## Proximity labeling of COP9 signalosome subunit CSN5 with TurboID in human RPMI8226 myeloma cells

CSN5 (COPS5) is the deneddylase of the COP9 signalosome, which switches off cullin-RING ubiquitin ligases such as the CRL4–cereblon complex that lenalidomide redirects to degrade IKZF1 and IKZF3. In this study, however, lower CSN5 went with lenalidomide resistance: it disrupted the CRL4A ubiquitination cycle, and raising CSN5 increased IKZF1/IKZF3 degradation and drug sensitivity. Here CSN5 was fused to TurboID, an engineered biotin ligase that tags proteins within a few nanometres, and expressed in the lenalidomide-resistant myeloma line RPMI8226. Biotinylated proteins were captured on streptavidin from cells given biotin and compared with cells not given biotin, which show what binds the beads nonspecifically.

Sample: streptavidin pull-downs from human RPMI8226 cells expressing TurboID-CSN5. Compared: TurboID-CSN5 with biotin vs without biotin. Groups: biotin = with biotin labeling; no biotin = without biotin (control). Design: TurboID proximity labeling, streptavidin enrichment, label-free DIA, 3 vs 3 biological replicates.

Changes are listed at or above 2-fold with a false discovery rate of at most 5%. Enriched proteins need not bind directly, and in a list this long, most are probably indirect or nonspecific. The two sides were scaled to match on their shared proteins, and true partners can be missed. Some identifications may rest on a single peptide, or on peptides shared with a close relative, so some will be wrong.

Of 4949 proteins compared, 125 were enriched.

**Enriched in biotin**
gene	protein_name	fold_change
COPS5	COP9 signalosome complex subunit 5	18-fold
IFI16/PYHIN1	Gamma-interferon-inducible protein 16	17-fold
COPS7B	COP9 signalosome complex subunit 7b	15-fold
SYNRG	Synergin gamma	12-fold
CEP350	Centrosome-associated protein 350	11-fold
COPS7A	COP9 signalosome complex subunit 7a	8.5-fold
AFTPH	Aftiphilin	8.5-fold
NCOA6	Nuclear receptor coactivator 6	8.1-fold
ZFYVE16	Zinc finger FYVE domain-containing protein 16	8-fold
GPS1	COP9 signalosome complex subunit 1	7.9-fold
CYLD	Ubiquitin carboxyl-terminal hydrolase CYLD	7.2-fold
COPS8	COP9 signalosome complex subunit 8	7.2-fold
PMS1	PMS1 protein homolog 1	6.9-fold
COPS3	COP9 signalosome complex subunit 3	6.8-fold
SYNJ2	Synaptojanin-2	6.7-fold
COPS2	COP9 signalosome complex subunit 2	6.7-fold
HELLS	Lymphoid-specific helicase	6.6-fold
BRCC3	Lys-63-specific deubiquitinase BRCC36	6.4-fold
COPS4	COP9 signalosome complex subunit 4	6.3-fold
AHNAK	Neuroblast differentiation-associated protein AHNAK	6.2-fold
XAB2	Pre-mRNA-splicing factor SYF1	6.2-fold
RNF214	RING finger protein 214	6-fold
COPS6	COP9 signalosome complex subunit 6	6-fold
SHANK2	SH3 and multiple ankyrin repeat domains protein 2	5.7-fold
TASOR2	Protein TASOR 2	5.5-fold
TACC2	Transforming acidic coiled-coil-containing protein 2	5.5-fold
ZNF281	Zinc finger protein 281	5.3-fold
SHTN1	Shootin-1	4.9-fold
CEP85	Centrosomal protein of 85 kDa	4.7-fold
ABRAXAS2	BRISC complex subunit Abraxas 2	4.6-fold
GPATCH1	G patch domain-containing protein 1	4.6-fold
CEP152	Centrosomal protein of 152 kDa	4.5-fold
MLH1	DNA mismatch repair protein Mlh1	4.4-fold
CCP110	Centriolar coiled-coil protein of 110 kDa	4.2-fold
GOLGA3	Golgin subfamily A member 3	4.1-fold
SUGP2	SURP and G-patch domain-containing protein 2	4.1-fold
BRCA1	Breast cancer type 1 susceptibility protein	3.8-fold
TAB1	TGF-beta-activated kinase 1 and MAP3K7-binding protein 1	3.6-fold
TAF3	Transcription initiation factor TFIID subunit 3	3.4-fold
STIM1	Stromal interaction molecule 1	3.3-fold
DCAF1	DDB1- and CUL4-associated factor 1	3.2-fold
MGA	MAX gene-associated protein	3.1-fold
FAM117B	Protein FAM117B	3.1-fold
AGFG1	Arf-GAP domain and FG repeat-containing protein 1	3.1-fold
SYMPK	Symplekin	2.9-fold
COG1	Conserved oligomeric Golgi complex subunit 1	2.9-fold
MINK1	Misshapen-like kinase 1	2.9-fold
TSPO	Translocator protein	2.9-fold
ZFP91	E3 ubiquitin-protein ligase ZFP91	2.9-fold
CDCA2	Cell division cycle-associated protein 2	2.8-fold
SMG7	Nonsense-mediated mRNA decay factor SMG7	2.7-fold
ASCC3	Activating signal cointegrator 1 complex subunit 3	2.7-fold
GEMIN2	Gem-associated protein 2	2.6-fold
TNRC6A	Trinucleotide repeat-containing gene 6A protein	2.6-fold
TNRC6B	Trinucleotide repeat-containing gene 6B protein	2.5-fold
NEK9	Serine/threonine-protein kinase Nek9	2.5-fold
DNAJC13	DnaJ homolog subfamily C member 13	2.4-fold
INAVA	Innate immunity activator protein	2.4-fold
EDC3	Enhancer of mRNA-decapping protein 3	2.4-fold
TMF1	TATA element modulatory factor	2.4-fold
HMMR	Hyaluronan mediated motility receptor	2.3-fold
GTSE1	G2 and S phase-expressed protein 1	2.3-fold
AGO2	Protein argonaute-2	2.3-fold
TANC1	Protein TANC1	2.3-fold
SPAG9	C-Jun-amino-terminal kinase-interacting protein 4	2.3-fold
ZNF148	Zinc finger protein 148	2.3-fold
MADD	MAP kinase-activating death domain protein	2.2-fold
LUZP1	Leucine zipper protein 1	2.2-fold
MED23	Mediator of RNA polymerase II transcription subunit 23	2.2-fold
AAK1	AP2-associated protein kinase 1	2.2-fold
LYPLA2	Acyl-protein thioesterase 2	2.2-fold
MAP4	Microtubule-associated protein 4	2.2-fold
TTF2	Transcription termination factor 2	2.2-fold
GSPT1	Eukaryotic peptide chain release factor GTP-binding subunit ERF3A	2.2-fold
BUD13	BUD13 homolog	2.2-fold
BMP2K	BMP-2-inducible protein kinase	2.2-fold
PTCD3	Small ribosomal subunit protein mS39	2.1-fold
TRIP11	Thyroid receptor-interacting protein 11	2.1-fold
IFRD2	Interferon-related developmental regulator 2	2.1-fold
RGPD8/RANBP2	RANBP2-like and GRIP domain-containing protein 8	2.1-fold
PAK2	Serine/threonine-protein kinase PAK 2	2.1-fold
RANBP2	E3 SUMO-protein ligase RanBP2	2.1-fold
SEC16A	Protein transport protein Sec16A	2.1-fold
NECAP2	Adaptin ear-binding coat-associated protein 2	2.1-fold
PDXDC1	Pyridoxal-dependent decarboxylase domain-containing protein 1	2-fold
WRNIP1	ATPase WRNIP1	2-fold
TDP2	Tyrosyl-DNA phosphodiesterase 2	2-fold
INCENP	Inner centromere protein	2-fold

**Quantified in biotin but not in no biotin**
gene	protein	replicates_detected
SPATA2	Spermatogenesis-associated protein 2	3/3
WDR83	WD repeat domain-containing protein 83	3/3
PCGF6	Polycomb group RING finger protein 6	3/3
MACC1	Metastasis-associated in colon cancer protein 1	3/3
SNCAIP	Synphilin-1	3/3
ZNF658B	Zinc finger protein 658B	3/3
RBBP8	DNA endonuclease RBBP8	3/3
NAB1	NGFI-A-binding protein 1	3/3
CRCP	DNA-directed RNA polymerase III subunit RPC9	3/3
IFNLR1	Interferon lambda receptor 1	3/3
BRIP1	Fanconi anemia group J protein	3/3
DCLRE1A	DNA cross-link repair 1A protein	3/3
KLHL6	Kelch-like protein 6	3/3
RAD51C	DNA repair protein RAD51 homolog 3	3/3
ING3	Inhibitor of growth protein 3	3/3
TYW5	tRNA wybutosine-synthesizing protein 5	3/3
SPICE1	Spindle and centriole-associated protein 1	3/3
IBTK	Inhibitor of Bruton tyrosine kinase	3/3
SHROOM3	Protein Shroom3	3/3
TATDN3	Deoxyribonuclease TATDN3	3/3
GPX4	Phospholipid hydroperoxide glutathione peroxidase GPX4	3/3
PIGG	GPI ethanolamine phosphate transferase 2, catalytic subunit	3/3
UBE2J2	Ubiquitin-conjugating enzyme E2 J2	3/3
PABPC3	Polyadenylate-binding protein 3	3/3
ELOF1	Transcription elongation factor 1 homolog	3/3
NXT1	NTF2-related export protein 1	3/3
MTG2	Mitochondrial ribosome-associated GTPase 2	3/3
GLRX5	Glutaredoxin-related protein 5, mitochondrial	3/3
FAM193A	Protein FAM193A	3/3
STIL	SCL-interrupting locus protein	3/3
TOP3B	DNA topoisomerase 3-beta-1	3/3
BRD9	Bromodomain-containing protein 9	3/3
LMTK2	Serine/threonine-protein kinase LMTK2	3/3
CKAP2L	Cytoskeleton-associated protein 2-like	3/3
IFRD1	Interferon-related developmental regulator 1	3/3
NAA80	N-alpha-acetyltransferase 80	3/3
INO80B	INO80 complex subunit B	3/3

The bait itself and nearly the whole COP9 signalosome (COPS2, COPS3, COPS4, COPS6, COPS7A, COPS7B, COPS8 and GPS1) are among the most enriched proteins, as expected for a stable complex. Deubiquitinases also stand out, including CYLD together with its partner SPATA2 and BRCC3, alongside BRCA1 and its partners RBBP8 and BRIP1. Proximity labeling with an overexpressed fusion reports neighbours rather than direct binders.